NOP58 ribonucleoprotein (NOP58), Sus scrofa

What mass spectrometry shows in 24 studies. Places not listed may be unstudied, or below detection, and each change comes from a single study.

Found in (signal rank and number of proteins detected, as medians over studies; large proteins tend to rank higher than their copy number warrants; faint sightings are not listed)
• pancreatic ductal organoids [rank 670 of 8300 (1 study)]
• pancreas [rank 730 of 6500 (2 studies, 570 to 880)]
• peripheral blood mononuclear cells [rank 590 of 2800 (1 study)]
• granulosa cells [rank 680 of 3700 (2 studies, 400 to 970)]
• stomach fundus [rank 580 of 2400 (1 study)]
• IPEC-J2 cells (Sus scrofa with Salmonella enterica) [rank 550 of 2100 (1 study)]
• IPEC-J2 cells [rank 600 of 2000 (1 study)]
• duodenum [rank 810 of 3500 (1 study)]
• ileum [rank 790 of 3300 (1 study)]
• cecum [rank 890 of 3500 (1 study)]
• stomach pylorus [rank 910 of 3000 (1 study)]
• jejunum [rank 970 of 3500 (1 study)]
• proximal colon [rank 1100 of 3500 (1 study)]
• liver [rank 1400 of 5600 (1 study)]
• lung [rank 1500 of 6100 (1 study)]
• airway leukocytes [rank 970 of 2400 (1 study)]
• anterior pituitary cells [rank 1700 of 6400 (1 study)]
• breast [rank 1000 of 2200 (1 study)]
• longissimus dorsi muscle [rank 1500 of 5100 (1 study)]
• small intestine submucosa [rank 880 of 1300 (1 study)]
• endometrium [rank 1900 of 5100 (1 study)]
• lung [rank 1900 of 4600 (1 study)]
• distal colon [rank 1600 of 3200 (1 study)]
• kidney [rank 1700 of 3300 (1 study)]
• heart [rank 1500 of 2400 (1 study)]
• lung lower lobe [rank 1900 of 3200 (1 study)]
• lung upper lobe [rank 1900 of 2900 (1 study)]
• caudate nucleus [rank 2600 of 5100 (1 study)]
• pituitary gland [rank 3100 of 6400 (1 study)]
• left atrium [rank 3100 of 5200 (1 study)]
• right ventricle [rank 3100 of 5000 (1 study)]
• right atrium [rank 3100 of 5200 (1 study)]
• left ventricle [rank 3300 of 5000 (1 study)]

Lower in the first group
• 240 days vs 60 days of age — backfat of Ningxiang barrow pigs — 1.4-fold (n=3)
• 6 months vs 0 months old, large-body Lijiang pigs — longissimus dorsi muscle of large-body Lijiang pigs — 2.5-fold (n=3)
• 6 months vs 0 months old, small-body Lijiang pigs — longissimus dorsi muscle of small-body Lijiang pigs — 2.5-fold (n=3)